Mus musculus Tmem98 (Transmembrane protein 98)

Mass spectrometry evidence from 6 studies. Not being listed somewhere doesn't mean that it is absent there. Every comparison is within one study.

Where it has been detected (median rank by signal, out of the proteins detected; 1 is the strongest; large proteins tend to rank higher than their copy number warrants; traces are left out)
* MEF cells	rank 2700 of 5100 (1 study)
* iKras PDAC cells	rank 3000 of 5100 (1 study)
* Hepa 1-6 cells	rank 3900 of 7800 (1 study)
* pancreatic cancer cells	rank 4000 of 7100 (1 study)
* small intestine	rank 4600 of 6900 (1 study)

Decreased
* Slc33a1 knockout KPK mouse lung cancer cells | Slc33a1 knockout with empty vector vs Slc33a1 cDNA add-back | 1.7× (n=3)